== DNAJC11 – DnaJ (Hsp40) homolog, subfamily C, member 11 in Equus caballus [ENSECAP00000005398] ==

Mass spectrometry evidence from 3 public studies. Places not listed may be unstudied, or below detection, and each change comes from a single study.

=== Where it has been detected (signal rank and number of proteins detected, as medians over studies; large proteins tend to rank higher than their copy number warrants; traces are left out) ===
- left ventricle | rank 850 of 4500 (1 study)
- right ventricle | rank 930 of 4600 (1 study)
- right atrium | rank 970 of 4800 (1 study)
- left atrium | rank 1100 of 3500 (2 studies, 950 to 1200)
- common digital extensor tendon | rank 1900 of 3800 (1 study)
- superficial digital flexor tendon | rank 2200 of 4600 (1 study)
- deep digital flexor tendon | rank 2200 of 3900 (1 study)